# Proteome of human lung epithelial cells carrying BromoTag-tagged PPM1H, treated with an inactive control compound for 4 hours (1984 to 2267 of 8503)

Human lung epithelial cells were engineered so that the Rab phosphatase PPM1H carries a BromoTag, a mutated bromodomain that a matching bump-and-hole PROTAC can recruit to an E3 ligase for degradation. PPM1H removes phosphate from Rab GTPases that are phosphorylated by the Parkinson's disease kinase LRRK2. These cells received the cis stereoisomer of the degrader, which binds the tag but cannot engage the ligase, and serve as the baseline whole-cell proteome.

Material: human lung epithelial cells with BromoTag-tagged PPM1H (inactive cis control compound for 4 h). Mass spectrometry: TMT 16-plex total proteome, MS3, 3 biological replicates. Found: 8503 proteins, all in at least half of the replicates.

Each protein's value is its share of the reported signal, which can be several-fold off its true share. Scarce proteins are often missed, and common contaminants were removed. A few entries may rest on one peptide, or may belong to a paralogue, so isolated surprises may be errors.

symbol	name	share (ppm)
NT5C3A	Cytosolic 5'-nucleotidase 3A	66
SACM1L	Phosphatidylinositol-3-phosphatase SAC1	66
GLS	Glutaminase kidney isoform, mitochondrial	66
MANSC4	MANSC domain-containing protein 4	65
TOMM20	Mitochondrial import receptor subunit TOM20 homolog	65
SH3GL1	Endophilin-A2	65
TBC1D15	TBC1 domain family member 15	65
DFFA	DNA fragmentation factor subunit alpha	65
DHX36	ATP-dependent DNA/RNA helicase DHX36	65
SLC23A2	Solute carrier family 23 member 2	65
CLNS1A	Methylosome subunit pICln	65
SNTB2	Beta-2-syntrophin	65
NUP107	Nuclear pore complex protein Nup107	65
NDUFB5	NADH dehydrogenase [ubiquinone] 1 beta subcomplex subunit 5, mitochondrial	65
PFDN5	Prefoldin subunit 5	65
AP2A2	AP-2 complex subunit alpha-2	65
LMO7	LIM domain only protein 7	65
CCDC86	Coiled-coil domain-containing protein 86	65
CD2BP2	CD2 antigen cytoplasmic tail-binding protein 2	65
POF1B	Protein POF1B	65
ENOPH1	Enolase-phosphatase E1	65
GADD45GIP1	Large ribosomal subunit protein mL64	65
UBA6	Ubiquitin-like modifier-activating enzyme 6	65
TMED4	Transmembrane emp24 domain-containing protein 4	65
SOAT1	Sterol O-acyltransferase 1	64
THAP12	52 kDa repressor of the inhibitor of the protein kinase	64
RAB32	Ras-related protein Rab-32	64
GBA1	Lysosomal acid glucosylceramidase	64
CPSF7	Cleavage and polyadenylation specificity factor subunit 7	64
VPS13C	Intermembrane lipid transfer protein VPS13C	64
CNOT1	CCR4-NOT transcription complex subunit 1	64
HGS	Hepatocyte growth factor-regulated tyrosine kinase substrate	64
FASTKD5	FAST kinase domain-containing protein 5, mitochondrial	64
WDR82	WD repeat-containing protein 82	64
HMOX2	Heme oxygenase 2	64
SRP19	Signal recognition particle 19 kDa protein	64
PDCD4	Programmed cell death protein 4	64
THOC2	THO complex subunit 2	64
GHITM	Growth hormone-inducible transmembrane protein	64
NUP155	Nuclear pore complex protein Nup155	64
NXF1	Nuclear RNA export factor 1	64
RAB18	Ras-related protein Rab-18	64
SUPT5H	Transcription elongation factor SPT5	64
CELF1	CUGBP Elav-like family member 1	64
ZFR	Zinc finger RNA-binding protein	64
MRPL17	Large ribosomal subunit protein bL17m	64
CPSF2	Cleavage and polyadenylation specificity factor subunit 2	64
STAG2	Cohesin subunit SA-2	64
LSG1	Large subunit GTPase 1 homolog	64
GALNT1	Polypeptide N-acetylgalactosaminyltransferase 1	64
MCUR1	Mitochondrial calcium uniporter regulator 1	64
PMPCA	Mitochondrial-processing peptidase subunit alpha	64
FAHD1	Oxaloacetate tautomerase FAHD1, mitochondrial	63
SULT2B1	Sulfotransferase 2B1	63
FITM2	Acyl-coenzyme A diphosphatase FITM2	63
MRPL22	Large ribosomal subunit protein uL22m	63
AAMP	Angio-associated migratory cell protein	63
BAX	Apoptosis regulator BAX	63
TMED5	Transmembrane emp24 domain-containing protein 5	63
WASL	Actin nucleation-promoting factor WASL	63
IWS1	Protein IWS1 homolog	63
LIG3	DNA ligase 3	63
NOL6	Nucleolar protein 6	63
DCTN1	Dynactin subunit 1	63
FNDC3B	Fibronectin type III domain-containing protein 3B	63
NKRF	NF-kappa-B-repressing factor	63
EXOC5	Exocyst complex component 5	63
CHMP1A	Charged multivesicular body protein 1a	63
CYP51A1	Lanosterol 14-alpha demethylase	63
POLDIP2	Polymerase delta-interacting protein 2	63
POLR1C	DNA-directed RNA polymerases I and III subunit RPAC1	63
PDE3A	cGMP-inhibited 3',5'-cyclic phosphodiesterase 3A	63
THUMPD1	THUMP domain-containing protein 1	63
RSU1	Ras suppressor protein 1	62
LRBA	Lipopolysaccharide-responsive and beige-like anchor protein	62
COX7A2L	Cytochrome c oxidase subunit 7A2-like, mitochondrial	62
PNO1	RNA-binding protein PNO1	62
COQ9	Ubiquinone biosynthesis protein COQ9, mitochondrial	62
SLTM	SAFB-like transcription modulator	62
CDKAL1	Threonylcarbamoyladenosine tRNA methylthiotransferase	62
UBXN4	UBX domain-containing protein 4	62
MRPL38	Large ribosomal subunit protein mL38	62
MRPL11	Large ribosomal subunit protein uL11m	62
KDM1A	Lysine-specific histone demethylase 1A	62
RRP1B	Ribosomal RNA processing protein 1 homolog B	62
SPAG9	C-Jun-amino-terminal kinase-interacting protein 4	62
FDX1	Adrenodoxin, mitochondrial	62
RAP1GDS1	Rap1 GTPase-GDP dissociation stimulator 1	62
GCSH	Glycine cleavage system H protein, mitochondrial	62
AK1	Adenylate kinase isoenzyme 1	62
MRPL47	Large ribosomal subunit protein uL29m	62
AP3M1	AP-3 complex subunit mu-1	62
FAM114A1	Protein NOXP20	62
PDE4D	3',5'-cyclic-AMP phosphodiesterase 4D	62
PRORP	Mitochondrial ribonuclease P catalytic subunit	62
SUMF2	Inactive C-alpha-formylglycine-generating enzyme 2	62
EXOSC3	Exosome complex component RRP40	62
CHMP3	Charged multivesicular body protein 3	62
UTP14A	U3 small nucleolar RNA-associated protein 14 homolog A	62
SCAMP1	Secretory carrier-associated membrane protein 1	62
HLA-A	HLA class I histocompatibility antigen, A alpha chain	62
RHOC	Rho-related GTP-binding protein RhoC	62
BAIAP2L1	BAR/IMD domain-containing adapter protein 2-like 1	61
ARL8B	ADP-ribosylation factor-like protein 8B	61
RABEP2	Rab GTPase-binding effector protein 2	61
EGLN1	Egl nine homolog 1	61
UCHL5	Ubiquitin carboxyl-terminal hydrolase isozyme L5	61
CARM1	Histone-arginine methyltransferase CARM1	61
RAD21	Double-strand-break repair protein rad21 homolog	61
PRNP	Major prion protein	61
MRPS16	Small ribosomal subunit protein bS16m	61
NGDN	Neuroguidin	61
SLC2A3	Solute carrier family 2, facilitated glucose transporter member 3	61
MIA3	Transport and Golgi organization protein 1 homolog	61
DIS3	Exosome complex exonuclease RRP44	61
USP8	Ubiquitin carboxyl-terminal hydrolase 8	61
CSTF3	Cleavage stimulation factor subunit 3	61
NOVA2	RNA-binding protein Nova-2	61
MOB1B	MOB kinase activator 1B	61
TUBG1	Tubulin gamma-1 chain	61
SLFN5	Schlafen family member 5	61
SYMPK	Symplekin	61
UTP4	U3 small nucleolar RNA-associated protein 4 homolog	61
TMEM106B	Transmembrane protein 106B	61
PICALM	Phosphatidylinositol-binding clathrin assembly protein	61
THEM6	Protein THEM6	61
GEMIN5	Gem-associated protein 5	61
LIMCH1	LIM and calponin homology domains-containing protein 1	61
COQ6	Ubiquinone biosynthesis monooxygenase COQ6, mitochondrial	61
ARPP19	cAMP-regulated phosphoprotein 19	60
AUP1	Lipid droplet-regulating VLDL assembly factor AUP1	60
BAZ1A	Bromodomain adjacent to zinc finger domain protein 1A	60
DCPS	m7GpppX diphosphatase	60
OAS3	2'-5'-oligoadenylate synthase 3	60
ALDH6A1	Methylmalonate-semialdehyde/malonate-semialdehyde dehydrogenase [acylating], mitochondrial	60
DR1	Protein Dr1	60
GDAP1	Ganglioside-induced differentiation-associated protein 1	60
AP3D1	AP-3 complex subunit delta-1	60
BRI3BP	BRI3-binding protein	60
EXOSC2	Exosome complex component RRP4	60
CTNNBL1	Beta-catenin-like protein 1	60
LYPLAL1	Lysophospholipase-like protein 1	60
APOBEC3B	DNA dC->dU-editing enzyme APOBEC-3B	60
LSM2	U6 snRNA-associated Sm-like protein LSm2	60
PDE12	2',5'-phosphodiesterase 12	60
TMEM41B	Transmembrane protein 41B	60
XRCC1	DNA repair protein XRCC1	60
HMGN3	High mobility group nucleosome-binding domain-containing protein 3	60
PDS5B	Sister chromatid cohesion protein PDS5 homolog B	60
SON	Protein SON	60
SREK1	Splicing regulatory glutamine/lysine-rich protein 1	60
NOC3L	Nucleolar complex protein 3 homolog	60
BAG3	BAG family molecular chaperone regulator 3	59
HNRNPH2	Heterogeneous nuclear ribonucleoprotein H2	59
MTX2	Metaxin-2	59
PRKACA	cAMP-dependent protein kinase catalytic subunit alpha	59
SLC30A1	Proton-coupled zinc antiporter SLC30A1	59
NOSTRIN	Nostrin	59
SH2D4A	SH2 domain-containing protein 4A	59
COA6	Cytochrome c oxidase assembly factor 6 homolog	59
AKR7A2	Aflatoxin B1 aldehyde reductase member 2	59
PHF6	PHD finger protein 6	59
DNAJC11	DnaJ homolog subfamily C member 11	59
NCS1	Neuronal calcium sensor 1	59
ELAC2	Zinc phosphodiesterase ELAC protein 2	59
NDUFS8	NADH dehydrogenase [ubiquinone] iron-sulfur protein 8, mitochondrial	59
NDUFB9	NADH dehydrogenase [ubiquinone] 1 beta subcomplex subunit 9	59
LSM4	U6 snRNA-associated Sm-like protein LSm4	59
NCAPD2	Condensin complex subunit 1	59
RALYL	RNA-binding Raly-like protein	59
TPP2	Tripeptidyl-peptidase 2	59
PRPF3	U4/U6 small nuclear ribonucleoprotein Prp3	59
PRKAG1	5'-AMP-activated protein kinase subunit gamma-1	59
GOLPH3	Golgi phosphoprotein 3	58
MYEF2	Myelin expression factor 2	58
FECH	Ferrochelatase, mitochondrial	58
NTMT1	N-terminal Xaa-Pro-Lys N-methyltransferase 1	58
SHOC2	Leucine-rich repeat protein SHOC-2	58
SLC67A1	Solute carrier family 67 member A1	58
RIF1	Telomere-associated protein RIF1	58
SNX5	Sorting nexin-5	58
SEC62	Translocation protein SEC62	58
ADNP	Activity-dependent neuroprotector homeobox protein	58
AKT1	RAC-alpha serine/threonine-protein kinase	58
CASZ1	Zinc finger protein castor homolog 1	58
HACD2	Very-long-chain (3R)-3-hydroxyacyl-CoA dehydratase 2	58
ARRB1	Beta-arrestin-1	58
ZNF706	Zinc finger protein 706	58
NUDT1	Oxidized purine nucleoside triphosphate hydrolase	58
DIDO1	Death-inducer obliterator 1	58
LITAF	Lipopolysaccharide-induced tumor necrosis factor-alpha factor	58
CIRBP	Cold-inducible RNA-binding protein	58
USP7	Ubiquitin carboxyl-terminal hydrolase 7	58
MRPL20	Large ribosomal subunit protein bL20m	58
FHL2	Four and a half LIM domains protein 2	58
NDUFA7	NADH dehydrogenase [ubiquinone] 1 alpha subcomplex subunit 7	58
NUBP2	Cytosolic Fe-S cluster assembly factor NUBP2	58
GOLM1	Golgi membrane protein 1	58
LCLAT1	Lysocardiolipin acyltransferase 1	58
MTA2	Metastasis-associated protein MTA2	58
ARFGAP1	ADP-ribosylation factor GTPase-activating protein 1	57
VAMP8	Vesicle-associated membrane protein 8	57
CPPED1	Serine/threonine-protein phosphatase CPPED1	57
SNRPF	Small nuclear ribonucleoprotein F	57
LACTB	Serine beta-lactamase-like protein LACTB, mitochondrial	57
HDDC2	5'-deoxynucleotidase HDDC2	57
WBP11	WW domain-binding protein 11	57
RFK	Riboflavin kinase	57
RTF1	RNA polymerase-associated protein RTF1 homolog	57
MPZL1	Myelin protein zero-like protein 1	57
MRPL23	Large ribosomal subunit protein uL23m	57
PAPSS1	Bifunctional 3'-phosphoadenosine 5'-phosphosulfate synthase 1	57
RETSAT	All-trans-retinol 13,14-reductase	57
ROMO1	Reactive oxygen species modulator 1	57
PPAN	Suppressor of SWI4 1 homolog	57
EXOSC4	Exosome complex component RRP41	57
IRF3	Interferon regulatory factor 3	57
PPIH	Peptidyl-prolyl cis-trans isomerase H	57
MTUS1	Microtubule-associated tumor suppressor 1	57
NHP2	H/ACA ribonucleoprotein complex subunit 2	57
NSD2	Histone-lysine N-methyltransferase NSD2	57
CUX1	Protein CASP	57
ENY2	Transcription and mRNA export factor ENY2	57
PLAA	Phospholipase A-2-activating protein	57
POLR1E	DNA-directed RNA polymerase I subunit RPA49	56
VPS25	Vacuolar protein-sorting-associated protein 25	56
POLDIP3	Polymerase delta-interacting protein 3	56
MAP2K7	Dual specificity mitogen-activated protein kinase kinase 7	56
SNW1	SNW domain-containing protein 1	56
ARFGEF1	Brefeldin A-inhibited guanine nucleotide-exchange protein 1	56
CIT	Citron Rho-interacting kinase	56
PLCH1	1-phosphatidylinositol 4,5-bisphosphate phosphodiesterase eta-1	56
GPX8	Probable glutathione peroxidase 8	56
SIN3A	Paired amphipathic helix protein Sin3a	56
PIP4K2C	Phosphatidylinositol 5-phosphate 4-kinase type-2 gamma	56
OGFR	Opioid growth factor receptor	56
CDS2	Phosphatidate cytidylyltransferase 2	56
TM9SF3	Transmembrane 9 superfamily member 3	56
SPTLC1	Serine palmitoyltransferase 1	56
CRAT	Carnitine O-acetyltransferase	56
CNOT3	CCR4-NOT transcription complex subunit 3	56
CFDP1	Craniofacial development protein 1	56
NDUFS6	NADH dehydrogenase [ubiquinone] iron-sulfur protein 6, mitochondrial	56
YIPF5	Protein YIPF5	56
UBE2O	(E3-independent) E2 ubiquitin-conjugating enzyme	56
RAB3GAP2	Rab3 GTPase-activating protein non-catalytic subunit	56
RBX1	E3 ubiquitin-protein ligase RBX1	55
DDX56	Probable ATP-dependent RNA helicase DDX56	55
ASTN2	Astrotactin-2	55
PTPN1	Tyrosine-protein phosphatase non-receptor type 1	55
TMEM30A	Cell cycle control protein 50A	55
SPART	Spartin	55
YLPM1	YLP motif-containing protein 1	55
POP1	Ribonucleases P/MRP protein subunit POP1	55
CHTOP	Chromatin target of PRMT1 protein	55
PRKAR2A	cAMP-dependent protein kinase type II-alpha regulatory subunit	55
SEC63	Translocation protein SEC63 homolog	55
FDFT1	Squalene synthase	55
NOSIP	Nitric oxide synthase-interacting protein	55
AACS	Acetoacetyl-CoA synthetase	55
CIAO2A	Cytosolic iron-sulfur assembly component 2A	55
ZC3HAV1L	Zinc finger CCCH-type antiviral protein 1-like	55
TRUB1	Pseudouridylate synthase TRUB1	54
PDLIM7	PDZ and LIM domain protein 7	54
UBA3	NEDD8-activating enzyme E1 catalytic subunit	54
MAPKAPK2	MAP kinase-activated protein kinase 2	54
ANXA8	Annexin A8	54
AKAP9	A-kinase anchor protein 9	54
AGK	Acylglycerol kinase, mitochondrial	54
SETD3	Actin-histidine N-methyltransferase	54
APOO	MICOS complex subunit MIC26	54
KRR1	KRR1 small subunit processome component homolog	54
RAB3D	Ras-related protein Rab-3D	54
MAP2K3	Dual specificity mitogen-activated protein kinase kinase 3	54
CHID1	Chitinase domain-containing protein 1	54
IQGAP2	Ras GTPase-activating-like protein IQGAP2	54
NHLRC2	NHL repeat-containing protein 2	54
WDR5	WD repeat-containing protein 5	54
UTP6	U3 small nucleolar RNA-associated protein 6 homolog	54
UBXN1	UBX domain-containing protein 1	54
SEC16A	Protein transport protein Sec16A	54
CLPB	Mitochondrial disaggregase	54
NUP54	Nucleoporin p54	54
NUP160	Nuclear pore complex protein Nup160	54